UBC core domain-containing protein (UBE2D3), Equus caballus

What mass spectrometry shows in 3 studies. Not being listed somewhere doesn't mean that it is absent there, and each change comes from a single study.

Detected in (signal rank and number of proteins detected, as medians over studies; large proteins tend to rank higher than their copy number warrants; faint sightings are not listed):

• common digital extensor tendon  no. 560 of 3800 (1 study)
• superficial digital flexor tendon  no. 640 of 4600 (1 study)
• deep digital flexor tendon  no. 660 of 3900 (1 study)
• articular cartilage  no. 580 of 3000 (1 study)
• right ventricle  no. 1800 of 4600 (1 study)
• left atrium  no. 1900 of 4500 (1 study)
• left ventricle  no. 1900 of 4500 (1 study)
• right atrium  no. 2800 of 4800 (1 study)